**Macaca mulatta TTC1, Tetratricopeptide repeat protein 1**

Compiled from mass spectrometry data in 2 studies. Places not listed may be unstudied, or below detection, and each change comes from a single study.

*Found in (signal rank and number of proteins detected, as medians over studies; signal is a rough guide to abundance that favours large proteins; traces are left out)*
- frontal pole | rank 2500 of 6000 (1 study)
- hippocampus | rank 2400 of 5800 (1 study)
- thymus | rank 2800 of 6800 (1 study)
- hypothalamus | rank 2700 of 6100 (1 study)
- facial skin | rank 2000 of 3400 (1 study)
- superior temporal gyrus | rank 2700 of 6000 (1 study)
- liver | rank 2600 of 4900 (1 study)
- ileocecum | rank 2800 of 5300 (1 study)
- duodenum | rank 2900 of 5900 (1 study)
- stomach | rank 3200 of 6600 (1 study)
- supramarginal gyrus | rank 3100 of 6200 (1 study)
- carotid artery | rank 2700 of 4500 (1 study)
- thyroid gland | rank 2900 of 5000 (1 study)
- fallopian tube | rank 3300 of 6400 (1 study)
- uterus | rank 3000 of 4800 (1 study)
- pituitary gland | rank 3700 of 7200 (1 study)
- pancreas | rank 3200 of 5300 (1 study)
- cecum | rank 3600 of 6500 (1 study)
- adrenal gland | rank 3800 of 7100 (1 study)
- spleen | rank 3700 of 6400 (1 study)
- lung | rank 4100 of 6200 (1 study)

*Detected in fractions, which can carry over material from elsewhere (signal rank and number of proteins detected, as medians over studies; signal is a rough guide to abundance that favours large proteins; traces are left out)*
- prefrontal cortex, heat-stable fraction | rank 290 of 1200 (1 study)